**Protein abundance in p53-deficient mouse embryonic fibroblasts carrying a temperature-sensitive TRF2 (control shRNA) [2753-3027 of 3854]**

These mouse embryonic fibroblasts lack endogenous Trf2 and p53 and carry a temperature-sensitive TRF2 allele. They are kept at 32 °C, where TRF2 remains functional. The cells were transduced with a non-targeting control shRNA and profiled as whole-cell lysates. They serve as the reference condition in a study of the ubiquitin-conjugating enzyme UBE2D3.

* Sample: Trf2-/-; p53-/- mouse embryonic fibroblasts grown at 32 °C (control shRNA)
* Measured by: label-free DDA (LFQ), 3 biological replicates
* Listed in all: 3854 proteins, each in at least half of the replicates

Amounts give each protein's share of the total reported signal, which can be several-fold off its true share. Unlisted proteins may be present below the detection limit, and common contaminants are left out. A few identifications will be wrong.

| Symbol | Name | Amount (ppm) | Found in |
| --- | --- | --- | --- |
| Pum2 | Pumilio homolog 2 | 26 | 3/3 |
| Lsm14b | Protein LSM14 homolog B | 26 | 3/3 |
| Mrpl22 | Large ribosomal subunit protein uL22m | 26 | 3/3 |
| Fkbp5 | Peptidyl-prolyl cis-trans isomerase FKBP5 | 26 | 3/3 |
| Anapc2 | Anaphase-promoting complex subunit 2 | 26 | 3/3 |
| Ranbp10 | Ran-binding protein 10 | 26 | 3/3 |
| Arsb | Arylsulfatase B | 26 | 3/3 |
| Gmppa | Mannose-1-phosphate guanylyltransferase regulatory subunit alpha | 26 | 3/3 |
| Nbr1 | Next to BRCA1 gene 1 protein | 26 | 3/3 |
| Ccdc86 | Coiled-coil domain-containing protein 86 | 26 | 3/3 |
| Gosr2 | Golgi SNAP receptor complex member 2 | 26 | 2/3 |
| Ptp4a2/Ptp4a1 | Protein tyrosine phosphatase type IVA 2 | 26 | 2/3 |
| Map2k3 | Dual specificity mitogen-activated protein kinase kinase 3 | 26 | 2/3 |
| Dtnbp1 | Dysbindin | 26 | 3/3 |
| Mre11 | Double-strand break repair protein MRE11 | 26 | 3/3 |
| Impa2 | Inositol monophosphatase 2 | 25 | 3/3 |
| Nacc1 | Nucleus accumbens-associated protein 1 | 25 | 3/3 |
| Col11a1 | Collagen alpha-1(XI) chain | 25 | 3/3 |
| Ccnh | Cyclin-H | 25 | 3/3 |
| Phip | PH-interacting protein | 25 | 3/3 |
| Myd88 | Myeloid differentiation primary response protein MyD88 | 25 | 3/3 |
| Herc4 | Probable E3 ubiquitin-protein ligase HERC4 | 25 | 3/3 |
| Tmx4 | Thioredoxin-related transmembrane protein 4 | 25 | 2/3 |
| Bcl2l13 | Bcl-2-like protein 13 | 25 | 2/3 |
| Fam83h | Protein FAM83H | 25 | 3/3 |
| Sirt1 | NAD-dependent protein deacetylase sirtuin-1 | 25 | 3/3 |
| Znf638 | Zinc finger protein 638 | 25 | 3/3 |
| Emc3 | ER membrane protein complex subunit 3 | 25 | 3/3 |
| Nanp | N-acylneuraminate-9-phosphatase | 25 | 3/3 |
| Rab3gap2 | Rab3 GTPase-activating protein non-catalytic subunit | 25 | 3/3 |
| Sirt2 | NAD-dependent protein deacetylase sirtuin-2 | 25 | 3/3 |
| Naa20 | N-alpha-acetyltransferase 20 | 25 | 3/3 |
| Tp53bp1 | TP53-binding protein 1 | 25 | 3/3 |
| Sec16a | Protein transport protein Sec16A | 25 | 3/3 |
| Armcx2 | Armadillo repeat-containing X-linked protein 2 | 25 | 3/3 |
| Mrtfb | Myocardin-related transcription factor B | 25 | 3/3 |
| Mtmr9 | Myotubularin-related protein 9 | 25 | 3/3 |
| Jak1 | Tyrosine-protein kinase JAK1 | 25 | 3/3 |
| Scrib | Protein scribble homolog | 25 | 3/3 |
| Lztfl1 | Leucine zipper transcription factor-like protein 1 | 25 | 3/3 |
| Bckdha | 2-oxoisovalerate dehydrogenase subunit alpha, mitochondrial | 25 | 3/3 |
| Brox | BRO1 domain-containing protein BROX | 25 | 2/3 |
| Ado | 2-aminoethanethiol dioxygenase | 25 | 3/3 |
| Ric8a | Chaperone Ric-8A | 25 | 3/3 |
| Kdm3b | Lysine-specific demethylase 3B | 25 | 3/3 |
| Dcaf7 | DDB1- and CUL4-associated factor 7 | 25 | 3/3 |
| Erc1 | ELKS/Rab6-interacting/CAST family member 1 | 25 | 3/3 |
| Acsl3 | Fatty acid CoA ligase Acsl3 | 25 | 3/3 |
| Armt1 | Damage-control phosphatase ARMT1 | 25 | 2/3 |
| Exosc5 | Exosome complex component RRP46 | 25 | 3/3 |
| Arhgef7 | Rho guanine nucleotide exchange factor 7 | 25 | 3/3 |
| Akap8l | A-kinase anchor protein 8-like | 25 | 3/3 |
| Rnf114 | E3 ubiquitin-protein ligase RNF114 | 25 | 3/3 |
| Yju2 | Splicing factor YJU2 | 25 | 3/3 |
| Ash2l | Set1/Ash2 histone methyltransferase complex subunit ASH2 | 25 | 3/3 |
| Uba5 | Ubiquitin-like modifier-activating enzyme 5 | 25 | 3/3 |
| Commd2 | COMM domain-containing protein 2 | 25 | 3/3 |
| Aqp1 | Aquaporin-1 | 25 | 3/3 |
| Trappc11 | Trafficking protein particle complex subunit 11 | 25 | 3/3 |
| Polr1e | DNA-directed RNA polymerase I subunit RPA49 | 25 | 3/3 |
| Hpcal1/Hpca | Hippocalcin-like protein 1 | 25 | 3/3 |
| Dtd1 | D-aminoacyl-tRNA deacylase 1 | 25 | 3/3 |
| Wdr74 | WD repeat-containing protein 74 | 25 | 3/3 |
| Gins4 | DNA replication complex GINS protein SLD5 | 25 | 3/3 |
| Txnl4a | Thioredoxin-like protein 4A | 25 | 3/3 |
| Ethe1 | Persulfide dioxygenase ETHE1, mitochondrial | 25 | 3/3 |
| Rabep1 | Rab GTPase-binding effector protein 1 | 24 | 3/3 |
| Plod2 | Procollagen-lysine,2-oxoglutarate 5-dioxygenase 2 | 24 | 3/3 |
| Dido1 | Death-inducer obliterator 1 | 24 | 3/3 |
| Brd2 | Bromodomain-containing protein 2 | 24 | 3/3 |
| Nepro | Nucleolus and neural progenitor protein | 24 | 3/3 |
| Pcyt2 | Ethanolamine-phosphate cytidylyltransferase | 24 | 3/3 |
| Nol9 | Polynucleotide 5'-hydroxyl-kinase NOL9 | 24 | 2/3 |
| Ppm1f | Protein phosphatase 1F | 24 | 3/3 |
| Pak1ip1 | p21-activated protein kinase-interacting protein 1 | 24 | 3/3 |
| Ormdl2/Ormdl1 | ORM1-like protein 2 | 24 | 3/3 |
| Psme2 | Proteasome activator complex subunit 2 | 24 | 3/3 |
| Smpd4 | Sphingomyelin phosphodiesterase 4 | 24 | 3/3 |
| Exoc2 | Exocyst complex component 2 | 24 | 3/3 |
| R3hdm4 | R3H domain-containing protein 4 | 24 | 3/3 |
| Gcc1 | GRIP and coiled-coil domain-containing protein 1 | 24 | 3/3 |
| Arih2 | E3 ubiquitin-protein ligase ARIH2 | 24 | 3/3 |
| Rps6ka1 | Ribosomal protein S6 kinase alpha-1 | 24 | 3/3 |
| Odr4 | Protein odr-4 homolog | 24 | 3/3 |
| Piezo1 | Piezo-type mechanosensitive ion channel component 1 | 24 | 3/3 |
| Kctd10 | BTB/POZ domain-containing adapter for CUL3-mediated RhoA degradation protein 3 | 24 | 3/3 |
| Dag1 | Dystroglycan 1 | 24 | 3/3 |
| Plcb3 | 1-phosphatidylinositol 4,5-bisphosphate phosphodiesterase beta-3 | 24 | 3/3 |
| Sil1 | Nucleotide exchange factor SIL1 | 24 | 3/3 |
| Vma21 | Vacuolar ATPase assembly integral membrane protein Vma21 | 24 | 3/3 |
| Arhgap35 | Rho GTPase-activating protein 35 | 24 | 3/3 |
| Mapre3 | Microtubule-associated protein RP/EB family member 3 | 24 | 3/3 |
| Mrpl27 | Large ribosomal subunit protein bL27m | 24 | 3/3 |
| Nedd1 | Protein NEDD1 | 24 | 3/3 |
| Usp8 | Ubiquitin carboxyl-terminal hydrolase 8 | 24 | 3/3 |
| Nme4 | Nucleoside diphosphate kinase, mitochondrial | 24 | 2/3 |
| Plin2 | Perilipin-2 | 24 | 3/3 |
| Lrrfip2 | Leucine-rich repeat flightless-interacting protein 2 | 24 | 3/3 |
| Syne1 | Nesprin-1 | 24 | 3/3 |
| Mccc2 | Methylcrotonoyl-CoA carboxylase beta chain, mitochondrial | 24 | 3/3 |
| Ints12 | Integrator complex subunit 12 | 24 | 3/3 |
| Inpp1 | Inositol polyphosphate 1-phosphatase | 24 | 3/3 |
| Tax1bp1 | Tax1-binding protein 1 homolog | 24 | 3/3 |
| Hs1bp3 | HCLS1-binding protein 3 | 24 | 3/3 |
| Cc2d1b | Coiled-coil and C2 domain-containing protein 1B | 24 | 3/3 |
| Ankle2 | Ankyrin repeat and LEM domain-containing protein 2 | 24 | 3/3 |
| Clpb | Mitochondrial disaggregase | 24 | 3/3 |
| Atp6v1d | V-type proton ATPase subunit D | 24 | 3/3 |
| Ncbp3 | Nuclear cap-binding protein subunit 3 | 24 | 3/3 |
| Dock1 | Dedicator of cytokinesis protein 1 | 24 | 3/3 |
| Myo18a | Unconventional myosin-XVIIIa | 24 | 3/3 |
| Dcp1a | mRNA-decapping enzyme 1A | 24 | 3/3 |
| Arfgef2 | Brefeldin A-inhibited guanine nucleotide-exchange protein 2 | 24 | 3/3 |
| Rab4b | Ras-related protein Rab-4B | 24 | 3/3 |
| Amacr | Alpha-methylacyl-CoA racemase | 24 | 3/3 |
| Bod1l | Biorientation of chromosomes in cell division protein 1-like 1 | 24 | 3/3 |
| Ints4 | Integrator complex subunit 4 | 24 | 3/3 |
| Smg9 | Nonsense-mediated mRNA decay factor SMG9 | 24 | 3/3 |
| Prpf18 | Pre-mRNA-splicing factor 18 | 24 | 3/3 |
| Cdc16 | Cell division cycle protein 16 homolog | 24 | 3/3 |
| Carmil1 | F-actin-uncapping protein LRRC16A | 23 | 3/3 |
| Zzef1 | Zinc finger ZZ-type and EF-hand domain-containing protein 1 | 23 | 3/3 |
| Brcc3 | Lys-63-specific deubiquitinase BRCC36 | 23 | 3/3 |
| Rlig1 | RNA ligase 1 | 23 | 2/3 |
| Haus1 | HAUS augmin-like complex subunit 1 | 23 | 2/3 |
| Map4k5 | Mitogen-activated protein kinase kinase kinase kinase 5 | 23 | 3/3 |
| Gnl3l | Guanine nucleotide-binding protein-like 3-like protein | 23 | 3/3 |
| Fnbp1 | Formin-binding protein 1 | 23 | 3/3 |
| Parvb | Beta-parvin | 23 | 3/3 |
| Bet1l | BET1-like protein | 23 | 3/3 |
| Kri1 | Protein KRI1 homolog | 23 | 3/3 |
| Mindy1 | Ubiquitin carboxyl-terminal hydrolase MINDY-1 | 23 | 3/3 |
| Nop53 | Ribosome biogenesis protein NOP53 | 23 | 3/3 |
| Cog2 | Conserved oligomeric Golgi complex subunit 2 | 23 | 3/3 |
| Nde1 | Nuclear distribution protein nudE homolog 1 | 23 | 3/3 |
| Smpdl3b | Acid sphingomyelinase-like phosphodiesterase 3b | 23 | 3/3 |
| Naa35 | N-alpha-acetyltransferase 35, NatC auxiliary subunit | 23 | 3/3 |
| Rnf25 | E3 ubiquitin-protein ligase RNF25 | 23 | 2/3 |
| Strn3 | Striatin-3 | 23 | 3/3 |
| Ldlr | Low-density lipoprotein receptor | 23 | 3/3 |
| Mrps28 | Small ribosomal subunit protein bS1m | 23 | 3/3 |
| Wdr5 | WD repeat-containing protein 5 | 23 | 3/3 |
| Utp25 | U3 small nucleolar RNA-associated protein 25 homolog | 23 | 3/3 |
| Ptpn2 | Tyrosine-protein phosphatase non-receptor type 2 | 23 | 3/3 |
| Tnip1 | TNFAIP3-interacting protein 1 | 23 | 3/3 |
| Golga7 | Golgin subfamily A member 7 | 23 | 3/3 |
| Cyb5r1 | NADH-cytochrome b5 reductase 1 | 23 | 3/3 |
| Rnpep | Aminopeptidase B | 23 | 3/3 |
| Bad | Bcl2-associated agonist of cell death | 23 | 3/3 |
| Aasdhppt | L-aminoadipate-semialdehyde dehydrogenase-phosphopantetheinyl transferase | 23 | 3/3 |
| Ubr2 | E3 ubiquitin-protein ligase UBR2 | 23 | 3/3 |
| Pawr | PRKC apoptosis WT1 regulator protein | 23 | 3/3 |
| Tns3 | Tensin-3 | 23 | 2/3 |
| Dbt | Lipoamide acyltransferase component of branched-chain alpha-keto acid dehydrogenase complex, mitochondrial | 23 | 2/3 |
| Rab3gap1 | Rab3 GTPase-activating protein catalytic subunit | 23 | 3/3 |
| Psme3ip1 | PSME3-interacting protein | 23 | 3/3 |
| Ptgr3 | Prostaglandin reductase-3 | 23 | 3/3 |
| Bgn | Biglycan | 23 | 3/3 |
| Amdhd2 | N-acetylglucosamine-6-phosphate deacetylase | 23 | 3/3 |
| Hells | Lymphocyte-specific helicase | 23 | 3/3 |
| Mrps2 | Small ribosomal subunit protein uS2m | 23 | 2/3 |
| Cacna2d1 | Voltage-dependent calcium channel subunit alpha-2/delta-1 | 23 | 3/3 |
| Scyl1 | N-terminal kinase-like protein | 23 | 3/3 |
| Fnbp1l | Formin-binding protein 1-like | 23 | 3/3 |
| Ints1 | Integrator complex subunit 1 | 23 | 3/3 |
| Racgap1 | Rac GTPase-activating protein 1 | 23 | 3/3 |
| Mtor | Serine/threonine-protein kinase mTOR | 23 | 3/3 |
| Mrpl39 | Large ribosomal subunit protein mL39 | 23 | 3/3 |
| Mcmbp | Mini-chromosome maintenance complex-binding protein | 23 | 3/3 |
| Stx5 | Syntaxin-5 | 23 | 3/3 |
| Exosc8 | Exosome complex component RRP43 | 23 | 3/3 |
| Riok1 | Serine/threonine-protein kinase RIO1 | 23 | 3/3 |
| Paox | Peroxisomal N(1)-acetyl-spermine/spermidine oxidase | 23 | 3/3 |
| Mtpap | Poly(A) RNA polymerase, mitochondrial | 22 | 3/3 |
| Ifi211/Ifi205a | Interferon-activable protein 211 | 22 | 3/3 |
| Pnpo | Pyridoxine-5'-phosphate oxidase | 22 | 3/3 |
| Syvn1 | E3 ubiquitin-protein ligase synoviolin | 22 | 3/3 |
| Nnt | NAD(P) transhydrogenase, mitochondrial | 22 | 3/3 |
| Rbm4/Rbm4b | RNA-binding protein 4 | 22 | 3/3 |
| Nisch | Nischarin | 22 | 3/3 |
| Tbcc | Tubulin-specific chaperone C | 22 | 2/3 |
| Ercc6l | DNA excision repair protein ERCC-6-like | 22 | 3/3 |
| Patl1 | Protein PAT1 homolog 1 | 22 | 2/3 |
| Pik3r4 | Phosphoinositide 3-kinase regulatory subunit 4 | 22 | 3/3 |
| Adam10 | Disintegrin and metalloproteinase domain-containing protein 10 | 22 | 3/3 |
| Polr2g | DNA-directed RNA polymerase II subunit RPB7 | 22 | 3/3 |
| Vps35l | VPS35 endosomal protein-sorting factor-like | 22 | 3/3 |
| Isg20l2 | Interferon-stimulated 20 kDa exonuclease-like 2 | 22 | 3/3 |
| Nol10 | Nucleolar protein 10 | 22 | 3/3 |
| Nol12 | Nucleolar protein 12 | 22 | 3/3 |
| Tusc1 | Tumor suppressor candidate gene 1 protein homolog | 22 | 3/3 |
| Shroom2 | Protein Shroom2 | 22 | 3/3 |
| Sbno1 | Protein strawberry notch homolog 1 | 22 | 3/3 |
| Dmap1 | DNA methyltransferase 1-associated protein 1 | 22 | 3/3 |
| Fmn1 | Formin-1 | 22 | 3/3 |
| Sp3 | Transcription factor Sp3 | 22 | 2/3 |
| Nat2 | Arylamine N-acetyltransferase 2 | 22 | 3/3 |
| Bclaf3 | BCLAF1 and THRAP3 family member 3 | 22 | 3/3 |
| Pcnt | Pericentrin | 22 | 3/3 |
| Sin3b | Paired amphipathic helix protein Sin3b | 22 | 3/3 |
| Col4a2 | Collagen alpha-2(IV) chain | 22 | 3/3 |
| Ddx51 | ATP-dependent RNA helicase DDX51 | 22 | 3/3 |
| Ccdc102a | Coiled-coil domain-containing protein 102A | 22 | 3/3 |
| Pex6 | Peroxisomal ATPase PEX6 | 22 | 2/3 |
| Cpsf2 | Cleavage and polyadenylation specificity factor subunit 2 | 22 | 3/3 |
| Cryz | Quinone oxidoreductase | 22 | 3/3 |
| Dnajc24 | DnaJ homolog subfamily C member 24 | 22 | 3/3 |
| Vps18 | Vacuolar protein sorting-associated protein 18 homolog | 22 | 3/3 |
| Jmjd1c | Probable JmjC domain-containing histone demethylation protein 2C | 22 | 3/3 |
| Gtf3c4 | General transcription factor 3C polypeptide 4 | 22 | 3/3 |
| Chp1 | Calcineurin B homologous protein 1 | 22 | 3/3 |
| Zc3hav1 | Zinc finger CCCH-type antiviral protein 1 | 22 | 3/3 |
| Mcat | Malonyl-CoA-acyl carrier protein transacylase, mitochondrial | 22 | 3/3 |
| Ampd2 | AMP deaminase 2 | 22 | 3/3 |
| Prpf39 | Pre-mRNA-processing factor 39 | 22 | 3/3 |
| Rpia | Ribose-5-phosphate isomerase | 22 | 3/3 |
| Parg | Poly(ADP-ribose) glycohydrolase | 22 | 3/3 |
| Pdlim2 | PDZ and LIM domain protein 2 | 22 | 3/3 |
| Gsk3a | Glycogen synthase kinase-3 alpha | 22 | 3/3 |
| Mon2 | Protein MON2 homolog | 22 | 3/3 |
| Ctr9 | RNA polymerase-associated protein CTR9 homolog | 22 | 3/3 |
| Ddrgk1 | DDRGK domain-containing protein 1 | 22 | 2/3 |
| Prpf38b | Pre-mRNA-splicing factor 38B | 22 | 3/3 |
| H2-D1/H2-L | H-2 class I histocompatibility antigen, D-B alpha chain | 22 | 3/3 |
| Nelfcd | Negative elongation factor D | 22 | 2/3 |
| Brd3 | Bromodomain-containing protein 3 | 22 | 3/3 |
| Cdc123 | Translation initiation factor eIF2 assembly protein | 22 | 3/3 |
| Grk2 | Beta-adrenergic receptor kinase 1 | 22 | 3/3 |
| Ptpn12 | Tyrosine-protein phosphatase non-receptor type 12 | 22 | 3/3 |
| Srbd1 | S1 RNA-binding domain-containing protein 1 | 22 | 3/3 |
| Anapc10 | Anaphase-promoting complex subunit 10 | 22 | 3/3 |
| Phactr4 | Phosphatase and actin regulator 4 | 22 | 3/3 |
| Zfp36l2 | mRNA decay activator protein ZFP36L2 | 22 | 3/3 |
| Ndufa12 | NADH dehydrogenase [ubiquinone] 1 alpha subcomplex subunit 12 | 21 | 2/3 |
| Npc1 | NPC intracellular cholesterol transporter 1 | 21 | 2/3 |
| Snx17 | Sorting nexin-17 | 21 | 3/3 |
| Aldh7a1 | Alpha-aminoadipic semialdehyde dehydrogenase | 21 | 3/3 |
| Ppp6r1 | Serine/threonine-protein phosphatase 6 regulatory subunit 1 | 21 | 3/3 |
| Cnot11 | CCR4-NOT transcription complex subunit 11 | 21 | 3/3 |
| Esyt2 | Extended synaptotagmin-2 | 21 | 3/3 |
| Rbm26 | RNA-binding protein 26 | 21 | 3/3 |
| Kifc1 | Kinesin-like protein KIFC1 | 21 | 3/3 |
| Mapkapk2 | MAP kinase-activated protein kinase 2 | 21 | 3/3 |
| Cisd2 | CDGSH iron-sulfur domain-containing protein 2 | 21 | 3/3 |
| Ptpra | Receptor-type tyrosine-protein phosphatase alpha | 21 | 3/3 |
| Dbr1 | Lariat debranching enzyme | 21 | 3/3 |
| Htt | Huntingtin | 21 | 3/3 |
| Wdr70 | WD repeat-containing protein 70 | 21 | 3/3 |
| Lig3 | DNA ligase 3 | 21 | 3/3 |
| Zc3h4 | Zinc finger CCCH domain-containing protein 4 | 21 | 2/3 |
| Rrad | GTP-binding protein RAD | 21 | 3/3 |
| Arln | Sarcoplasmic/endoplasmic reticulum calcium ATPase regulator ARLN | 21 | 3/3 |
| Rnf213 | E3 ubiquitin-protein ligase RNF213 | 21 | 3/3 |
| Eml1 | Echinoderm microtubule-associated protein-like 1 | 21 | 3/3 |
| Rpf1 | Ribosome production factor 1 | 21 | 3/3 |
| Wiz | Protein Wiz | 21 | 3/3 |
| Dnajc25 | DnaJ homolog subfamily C member 25 | 21 | 3/3 |
| Psmg2 | Proteasome assembly chaperone 2 | 21 | 2/3 |
| Xrcc4 | DNA repair protein XRCC4 | 21 | 3/3 |
| Ddx49 | Probable ATP-dependent RNA helicase DDX49 | 21 | 3/3 |
| Setd3 | Actin-histidine N-methyltransferase | 21 | 3/3 |
| Ep300 | Histone acetyltransferase p300 | 21 | 3/3 |
| Wbp4 | WW domain-binding protein 4 | 21 | 2/3 |
| Clk1 | Dual specificity protein kinase CLK1 | 21 | 3/3 |
| Smc1b | Structural maintenance of chromosomes protein 1B | 21 | 2/3 |
| Kif15 | Kinesin-like protein KIF15 | 21 | 3/3 |
| Tacc2 | Transforming acidic coiled-coil-containing protein 2 | 21 | 3/3 |
| Med26 | Mediator of RNA polymerase II transcription subunit 26 | 21 | 2/3 |
| Mettl2 | tRNA N(3)-cytidine methyltransferase METTL2 | 21 | 3/3 |
| Pom121 | Nuclear envelope pore membrane protein POM 121 | 21 | 3/3 |
| Ogfod1 | Prolyl 3-hydroxylase OGFOD1 | 21 | 3/3 |
| Pnpla6 | Patatin-like phospholipase domain-containing protein 6 | 21 | 3/3 |
| Bckdk | Branched-chain alpha-ketoacid dehydrogenase kinase | 21 | 3/3 |
| Cask | Peripheral plasma membrane protein CASK | 21 | 3/3 |
| Adam9 | Disintegrin and metalloproteinase domain-containing protein 9 | 21 | 3/3 |